## Culture medium of human BT-474 breast cancer cells after 500 nM GSK2194069 versus vehicle

GSK2194069 is a selective inhibitor of fatty acid synthase (FASN). FASN consumes malonyl-CoA to make palmitate. BT-474 human breast cancer cells were exposed to 500 nM of the drug or to DMSO vehicle for 24 h. Their spent RPMI-1640 medium was then measured by targeted negative-mode LC-MS/MS.

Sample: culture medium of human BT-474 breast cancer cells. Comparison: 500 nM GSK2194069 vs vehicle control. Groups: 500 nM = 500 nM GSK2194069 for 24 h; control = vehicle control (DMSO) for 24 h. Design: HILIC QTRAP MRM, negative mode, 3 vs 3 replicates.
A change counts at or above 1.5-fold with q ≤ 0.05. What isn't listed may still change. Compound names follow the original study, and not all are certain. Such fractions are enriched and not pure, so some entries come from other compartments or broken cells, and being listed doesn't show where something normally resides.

Of 52 compounds compared, 2 were higher and 3 lower in “500 nM” than in “control”.

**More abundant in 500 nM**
  Malonic acid — 12×, 3/3 agree
  Succinic acid — 1.7×, 3/3 agree

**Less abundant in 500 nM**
  Pyruvic acid — 2×, 3/3 agree
  Butyric acid — 1.8×, 3/3 agree
  Palmitoleic acid — 1.6×, 3/3 agree

Malonic acid rose strongly in the medium, with a smaller rise in succinic acid. This fits malonyl-CoA building up when its consumer, FASN, is blocked. Pyruvic, butyric and palmitoleic acid were lower.